NP_001292117.1 (large ribosomal subunit protein uL5), Gallus gallus

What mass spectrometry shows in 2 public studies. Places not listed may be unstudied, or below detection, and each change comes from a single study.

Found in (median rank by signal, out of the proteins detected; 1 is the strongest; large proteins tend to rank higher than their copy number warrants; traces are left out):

DF-1 cells (Gallus gallus with Infectious bursal disease virus)	rank 190 of 2900 (1 study)
DF-1 cells	rank 280 of 2800 (1 study)
egg tooth	rank 210 of 1400 (1 study)
upper beak epithelium	rank 230 of 1500 (1 study)